**Cox6b1 (Cytochrome c oxidase subunit 6B1) in Mus musculus (entries 1 to 270 of 540)**

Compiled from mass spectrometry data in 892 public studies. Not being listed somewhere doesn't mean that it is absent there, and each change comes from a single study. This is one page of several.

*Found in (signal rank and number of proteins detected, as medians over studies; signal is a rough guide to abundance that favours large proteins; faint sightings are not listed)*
• intestinal epithelial cells; no. 28 of 7300 (1 study)
• gastric epithelial cells; no. 27 of 4400 (1 study)
• Purkinje cells; no. 42 of 2600 (1 study)
• kidney tubules; no. 66 of 6100 (2 studies, 64 to 67)
• right ventricle; no. 60 of 4800 (4 studies, 22 to 110)
• stomach; no. 94 of 8000 (2 studies, 48 to 140)
• left ventricle; no. 74 of 4700 (6 studies, 25 to 200)
• left atrium; no. 96 of 5300 (2 studies, 11 to 180)
• heart; no. 76 of 3200 (39 studies, middle half 47 to 130)
• mast cells; no. 120 of 6600 (1 study)
• right atrium; no. 120 of 5500 (2 studies, 15 to 230)
• mini-oocytes; no. 140 of 6000 (1 study)
• small intestine; no. 150 of 6900 (1 study)
• hepatocytes; no. 110 of 3600 (6 studies, 33 to 1200)
• quadriceps muscle; no. 110 of 3100 (3 studies, 87 to 330)
• brain endothelial cells; no. 120 of 3700 (6 studies, 42 to 710)
• Renca cells; no. 65 of 920 (1 study)
• liver-recruited macrophages; no. 150 of 4600 (1 study)
• tibialis anterior muscle; no. 94 of 1900 (4 studies, 75 to 110)
• primary hepatocytes; no. 150 of 4900 (2 studies, 69 to 240)
• brown adipose tissue; no. 140 of 3800 (12 studies, middle half 63 to 230)
• olfactory bulb; no. 130 of 3600 (3 studies, 130 to 140)
• hypothalamus; no. 160 of 5000 (8 studies, middle half 120 to 270)
• subcutaneous white adipose tissue; no. 190 of 6900 (2 studies, 180 to 200)
• cardiac outflow tract; no. 180 of 6200 (1 study)
• corpus callosum; no. 170 of 5100 (2 studies, 70 to 270)
• kidney abscess (Mus musculus with Staphylococcus aureus); no. 110 of 2100 (1 study)
• frontal cortex; no. 160 of 4200 (3 studies, 83 to 400)
• heart left ventricle; no. 120 of 2500 (8 studies, middle half 110 to 280)
• adipose tissue; no. 200 of 6500 (1 study)
• Hoxb8-derived macrophages; no. 180 of 5100 (2 studies, 72 to 290)
• macrophages; no. 190 of 5500 (2 studies, 110 to 270)
• gastrocnemius muscle; no. 130 of 2300 (8 studies, middle half 96 to 190)
• extensor digitorum longus muscle; no. 150 of 3400 (2 studies, 110 to 200)
• peritoneal macrophages; no. 220 of 6800 (1 study)
• middle cerebral artery; no. 97 of 1100 (1 study)
• colon epithelial cells; no. 200 of 4700 (5 studies, 46 to 1300)
• gonadal white adipocytes; no. 260 of 7600 (1 study)
• dentate gyrus; no. 190 of 3800 (2 studies, 110 to 260)
• aortic root; no. 150 of 2400 (1 study)
• astrocytes; no. 250 of 6800 (2 studies, 170 to 340)
• pancreatic cancer cells; no. 260 of 7100 (1 study)
• intestine; no. 250 of 6000 (4 studies, 29 to 1200)
• kidney cortex; no. 130 of 1700 (2 studies, 82 to 180)
• MIN6 cells; no. 240 of 5600 (2 studies, 94 to 390)
• cerebellum; no. 190 of 3400 (13 studies, middle half 120 to 290)
• cecum; no. 220 of 4200 (1 study)
• skeletal muscle fibers; no. 130 of 1500 (3 studies, 65 to 430)
• cecal submucosal edema; no. 150 of 2100 (1 study)
• striatum; no. 230 of 4600 (10 studies, middle half 160 to 350)
• skeletal muscle; no. 190 of 3000 (16 studies, middle half 84 to 280)
• pancreatic cancer organoids; no. 240 of 5100 (1 study)
• pelvis; no. 270 of 6100 (1 study)
• kidney; no. 240 of 4600 (27 studies, middle half 110 to 410)
• motor cortex; no. 160 of 2100 (1 study)
• colon (Mus musculus with Citrobacter rodentium); no. 250 of 4700 (1 study)
• medial forebrain bundle; no. 140 of 1500 (1 study)
• small cell lung cancer cells; no. 280 of 5700 (1 study)
• caudate putamen; no. 140 of 1500 (1 study)
• intestinal crypts; no. 230 of 3800 (2 studies, 10 to 440)
• splenic red pulp macrophages; no. 300 of 6400 (1 study)
• ileum (Mus musculus with Schistosoma mansoni); no. 120 of 1100 (1 study)
• renal proximal tubule cells; no. 170 of 2000 (1 study)
• colon enterocytes; no. 150 of 1500 (1 study)
• forearm bone; no. 300 of 6400 (1 study)
• spleen T cells; no. 220 of 3300 (1 study)
• Y1 cells; no. 220 of 3400 (1 study)
• primary myoblasts; no. 280 of 5000 (2 studies, 240 to 320)
• muscle; no. 230 of 3500 (3 studies, 220 to 350)
• tendon; no. 240 of 3600 (1 study)
• cortical GFP-negative cells; no. 270 of 4700 (1 study)
• brainstem; no. 280 of 5000 (2 studies, 78 to 480)
• pancreatic epithelial cells; no. 290 of 5400 (1 study)
• spinal cord; no. 230 of 3300 (6 studies, 76 to 460)
• abscess interface (Mus musculus with Staphylococcus aureus); no. 190 of 2200 (1 study)
• cardiomyocytes; no. 160 of 1600 (4 studies, 38 to 260)
• brain; no. 280 of 4700 (42 studies, middle half 110 to 600)
• soleus muscle; no. 220 of 2700 (9 studies, middle half 120 to 240)
• hippocampus; no. 270 of 4100 (49 studies, middle half 160 to 460)
• cortex; no. 250 of 3400 (4 studies, 110 to 430)
• ventral mesencephalon; no. 170 of 1500 (1 study)
• pluripotent stem cells; no. 370 of 7000 (1 study)
• ventral tegmental area; no. 260 of 3200 (1 study)
• diaphragm; no. 360 of 6100 (1 study)
• colon absorptive progenitor cells; no. 190 of 1600 (1 study)
• cochlea; no. 160 of 1300 (1 study)
• proximal colon; no. 370 of 5900 (1 study)
• distal colon; no. 380 of 6000 (1 study)
• nucleus accumbens; no. 190 of 1500 (3 studies, 140 to 260)
• immortalized bone marrow-derived macrophages; no. 330 of 4400 (5 studies, 260 to 2000)
• RAW264.7 cells; no. 350 of 4900 (5 studies, 300 to 1000)
• jejunum; no. 340 of 4500 (4 studies, 100 to 1100)
• hepatoma cells; no. 480 of 8600 (1 study)
• γδT17 cells; no. 410 of 6100 (1 study)
• kidney medullary cells; no. 340 of 4200 (1 study)
• mIMCD-3 cells; no. 380 of 5100 (2 studies, 360 to 410)
• thalamus; no. 390 of 5200 (2 studies, 150 to 630)
• J774A.1 cells; no. 420 of 5900 (1 study)
• AML cells; no. 420 of 5600 (1 study)
• pancreatic beta cells; no. 290 of 2700 (2 studies, 250 to 330)
• small mesenteric artery; no. 180 of 1100 (1 study)
• triceps brachii muscle; no. 250 of 2000 (1 study)
• IMG microglial cells; no. 500 of 7700 (2 studies, 400 to 590)
• lung neutrophils; no. 350 of 3800 (1 study)
• marginal zone B cells; no. 400 of 4900 (1 study)
• splenic marginal zone B cells; no. 400 of 4900 (1 study)
• subcutaneous adipose tissue; no. 450 of 6200 (2 studies, 320 to 580)
• blood basophils; no. 350 of 3700 (1 study)
• small intestine epithelium; no. 380 of 4200 (2 studies, 41 to 710)
• cerebral cortex; no. 390 of 4500 (15 studies, middle half 230 to 940)
• ileum; no. 360 of 3600 (2 studies, 130 to 580)
• embryonic cerebral cortex; no. 470 of 6200 (2 studies, 350 to 590)
• full-grown oocytes; no. 340 of 3200 (2 studies, 130 to 550)
• colon crypt stem cells; no. 240 of 1600 (1 study)
• colon; no. 360 of 3400 (11 studies, middle half 220 to 430)
• calvaria; no. 410 of 4600 (1 study)
• heart infarct border zone; no. 330 of 2900 (1 study)
• liver; no. 420 of 4500 (92 studies, middle half 230 to 730)
• Paneth cells; no. 420 of 4600 (1 study)
• osteoclasts; no. 370 of 3400 (1 study)
• sublingual gland; no. 400 of 3900 (1 study)
• bone marrow-derived dendritic cells (Mus musculus with Murine coronavirus); no. 320 of 2600 (1 study)
• hematopoietic progenitor cells; no. 520 of 6600 (1 study)
• visceral adipose tissue; no. 510 of 6300 (2 studies, 340 to 680)
• GT1-7 cells; no. 400 of 3700 (1 study)
• splenic CD4+ T cells; no. 280 of 1700 (1 study)
• bone marrow; no. 350 of 2600 (3 studies, 200 to 480)
• bEnd.3 cells; no. 500 of 5300 (2 studies, 290 to 700)
• late 2-cell embryo; no. 490 of 5200 (2 studies, 420 to 560)
• activated splenocytes; no. 490 of 5000 (1 study)
• microglia; no. 510 of 5600 (10 studies, middle half 350 to 1000)
• MII oocytes; no. 420 of 3800 (4 studies, 220 to 820)
• prefrontal cortex; no. 520 of 5600 (4 studies, 400 to 650)
• prostate; no. 390 of 3100 (2 studies, 380 to 390)
• NCU10K cells; no. 420 of 3600 (1 study)
• suprachiasmatic nucleus; no. 270 of 1500 (1 study)
• glomeruli; no. 690 of 9700 (1 study)
• bone marrow neutrophils; no. 410 of 3400 (3 studies, 260 to 460)
• spleen; no. 610 of 7500 (9 studies, middle half 170 to 940)
• LSK hematopoietic stem and progenitor cells; no. 280 of 1500 (1 study)
• intestinal organoids; no. 480 of 4600 (3 studies, 440 to 910)
• C2C12 myotubes; no. 440 of 3800 (3 studies, 150 to 600)
• CD4+ T cells; no. 560 of 6100 (9 studies, middle half 480 to 890)
• circle of Willis; no. 460 of 4000 (1 study)
• hematopoietic stem cells; no. 520 of 5100 (2 studies, 260 to 770)
• submandibular gland; no. 450 of 3900 (1 study)
• fetal liver HSPCs; no. 450 of 3800 (1 study)
• cultured microglia; no. 630 of 7000 (1 study)
• trachea; no. 270 of 1300 (1 study)
• sperm; no. 490 of 4200 (3 studies, 400 to 1400)
• glomerulus; no. 500 of 4200 (5 studies, 130 to 1800)
• Paneth cells (Mus musculus with Salmonella enterica); no. 520 of 4600 (1 study)
• colon secretory progenitor cells; no. 260 of 1100 (1 study)
• bone marrow-derived macrophages; no. 470 of 3600 (13 studies, middle half 370 to 720)
• cone photoreceptors; no. 260 of 1100 (1 study)
• femur; no. 490 of 3700 (2 studies, 340 to 630)
• cortico-hippocampal neurons; no. 500 of 3800 (1 study)
• calvarial osteoblasts; no. 560 of 4800 (1 study)
• leukemia stem cells; no. 630 of 6100 (2 studies, 380 to 890)
• aorta; no. 490 of 3600 (5 studies, 73 to 830)
• thymus; no. 730 of 7800 (3 studies, 340 to 1200)
• Hoxb8-FL cells; no. 420 of 2600 (1 study)
• late 1-cell embryo; no. 600 of 5200 (2 studies, 390 to 820)
• B cells; no. 660 of 6000 (3 studies, 530 to 3600)
• ear dermis; no. 380 of 2000 (1 study)
• CGR8 cells; no. 660 of 6000 (1 study)
• pancreatic islets; no. 650 of 5700 (6 studies, 200 to 2100)
• cerebral microvessels; no. 410 of 2300 (1 study)
• colon epithelium (Mus musculus with Citrobacter rodentium); no. 690 of 6300 (1 study)
• peritoneal exudate cells; no. 600 of 4700 (1 study)
• Hoxb8 progenitor cells; no. 600 of 4800 (1 study)
• Pfa1 embryonic fibroblasts; no. 380 of 1900 (1 study)
• T cells; no. 690 of 6100 (3 studies, 250 to 850)
• cortical neurons; no. 640 of 5200 (8 studies, middle half 390 to 1700)
• bone marrow monocytes; no. 570 of 4100 (1 study)
• lung; no. 660 of 5400 (18 studies, middle half 440 to 1200)
• AML12 cells; no. 580 of 4100 (3 studies, 380 to 1100)
• flexor digitorum brevis muscle; no. 370 of 1700 (1 study)
• Ba/F3 cells; no. 650 of 4900 (3 studies, 610 to 860)
• BMA3.1A7 cells; no. 690 of 5500 (1 study)
• muscle stem cells; no. 710 of 5900 (2 studies, 380 to 1000)
• back skin dermis; no. 410 of 1900 (1 study)
• BV-2 cells; no. 630 of 4300 (4 studies, 240 to 780)
• pulmonary artery smooth muscle cells; no. 460 of 2200 (1 study)
• cortical cultures; no. 510 of 2700 (2 studies, 300 to 710)
• spermatogonia; no. 760 of 5900 (2 studies, 660 to 860)
• oocytes; no. 410 of 1800 (6 studies, 170 to 820)
• iKras PDAC cells; no. 710 of 5100 (1 study)
• 3T3-L1 adipocytes; no. 540 of 3000 (1 study)
• spinal cord stem cell cultures; no. 700 of 4900 (1 study)
• RIL-175 cells; no. 440 of 1900 (1 study)
• epididymal white adipose tissue; no. 700 of 4800 (5 studies, 230 to 1700)
• mammary tumor cells; no. 530 of 2800 (2 studies, 470 to 590)
• kidney glomerulus; no. 940 of 8800 (1 study)
• retina; no. 560 of 3100 (15 studies, middle half 210 to 1100)
• N9 microglia; no. 810 of 6300 (1 study)
• skin; no. 540 of 2700 (3 studies, 240 to 560)
• preCFU-E bone marrow progenitors; no. 690 of 4400 (1 study)
• bone marrow-derived macrophages (Mus musculus with Mycobacterium avium); no. 490 of 2100 (1 study)
• spleen B cells; no. 820 of 5900 (2 studies, 510 to 1100)
• cultured hippocampal neurons; no. 710 of 4400 (1 study)
• skin fibroblasts; no. 790 of 5400 (1 study)
• rectus femoris muscle; no. 560 of 2700 (1 study)
• fibroblasts; no. 870 of 6400 (2 studies, 760 to 980)
• CD8+ T cells; no. 890 of 6500 (15 studies, middle half 630 to 1400)
• peritoneal mast cells; no. 770 of 4700 (1 study)
• pancreas; no. 780 of 4800 (4 studies, 300 to 1600)
• cortical cultures (Mus musculus with Human alphaherpesvirus 1); no. 720 of 4100 (1 study)
• bone marrow inflammatory monocytes; no. 920 of 6700 (1 study)
• muscle-tendon junction; no. 660 of 3400 (1 study)
• type II pneumocytes; no. 450 of 1600 (1 study)
• neural retina; no. 890 of 6200 (2 studies, 770 to 1000)
• blood progenitor cells; no. 1000 of 8300 (1 study)
• thoracic aorta; no. 1000 of 7900 (1 study)
• neocortex; no. 820 of 5100 (1 study)
• feces (microbial community with Mus musculus); no. 200 of 310 (1 study)
• forebrain; no. 790 of 4700 (2 studies, 550 to 1000)
• activated B cells; no. 1000 of 7800 (2 studies, 810 to 1200)
• intestinal juice; no. 220 of 360 (1 study)
• bone marrow pro/pre-B cells; no. 760 of 4200 (1 study)
• intestinal dendritic cells; no. 290 of 580 (1 study)
• Neuro-2a cells; no. 870 of 5200 (4 studies, 600 to 1100)
• hippocampal graft (Homo sapiens with Mus musculus); no. 1100 of 7600 (1 study)
• Hepa 1-6 cells; no. 950 of 6100 (2 studies, 130 to 1800)
• pericytes; no. 870 of 5000 (1 study)
• spinal cord neural stem cells; no. 920 of 5400 (1 study)
• embryonic fibroblasts; no. 860 of 4700 (25 studies, middle half 600 to 1300)
• NIH-3T3 cells; no. 880 of 4900 (7 studies, 650 to 1800)
• embryonic heart ventricle; no. 280 of 500 (1 study)
• embryonic stem cells; no. 920 of 5000 (25 studies, middle half 620 to 1300)
• cytotoxic T cells; no. 1100 of 6600 (5 studies, 830 to 1300)
• dorsal root ganglion; no. 1200 of 7900 (3 studies, 760 to 1700)
• alveolar type 2 cells; no. 830 of 3700 (1 study)
• somites; no. 1200 of 7500 (1 study)
• medial prefrontal cortex; no. 690 of 2400 (1 study)
• 2-cell embryo; no. 610 of 1800 (2 studies, 490 to 730)
• cancer-associated fibroblasts; no. 1000 of 5500 (1 study)
• germinal vesicle oocytes; no. 870 of 3800 (2 studies, 850 to 880)
• ovary; no. 1200 of 6900 (2 studies, 360 to 2000)
• gastruloids; no. 1000 of 5000 (1 study)
• monocytic MDSCs; no. 620 of 1900 (1 study)
• LM3 cells; no. 1100 of 5800 (1 study)
• MutuDC cells; no. 1200 of 6400 (1 study)
• colon tuft cells; no. 420 of 830 (1 study)
• induced regulatory T cells; no. 910 of 3800 (1 study)
• testis; no. 1100 of 5500 (8 studies, middle half 830 to 1800)
• morula; no. 850 of 3300 (3 studies, 240 to 850)
• urine; no. 670 of 2000 (1 study)
• pancreatic ductal adenocarcinoma xenograft (Homo sapiens with Mus musculus); no. 800 of 2800 (1 study)
• B16 cells; no. 1100 of 5600 (1 study)
• lung tumor; no. 1100 of 5000 (2 studies, 900 to 1300)
• neural stem cells; no. 920 of 3600 (4 studies, 790 to 1600)
• naive CD4+ T cells; no. 850 of 3100 (3 studies, 680 to 2800)
• embryo; no. 1100 of 5400 (2 studies, 910 to 1400)
• cortical projection neurons; no. 600 of 1400 (1 study)
• RAW264.7 cells (Mus musculus with Streptococcus suis); no. 840 of 2800 (1 study)
• preMegE bone marrow progenitors; no. 1000 of 4200 (1 study)
• 4-cell embryo; no. 720 of 2000 (3 studies, 700 to 920)
• bone marrow-derived dendritic cells; no. 880 of 2900 (2 studies, 280 to 1500)
• blastocyst; no. 1100 of 4300 (4 studies, 1100 to 2100)
• reprogrammed hepatocytes; no. 1100 of 3800 (1 study)
• anterior presomitic mesoderm; no. 1500 of 7500 (1 study)
• 8-cell embryo; no. 840 of 2400 (3 studies, 730 to 1000)
• head; no. 1400 of 5800 (1 study)
• LLC cells; no. 1400 of 5500 (1 study)
• hippocampal neurons; no. 1600 of 7300 (2 studies, 290 to 2900)
• 1-cell embryo; no. 850 of 2000 (2 studies, 650 to 1100)
• E0771 cells; no. 1500 of 6000 (1 study)
• lymph node T cells; no. 1600 of 7000 (1 study)
• posterior presomitic mesoderm; no. 1700 of 7400 (1 study)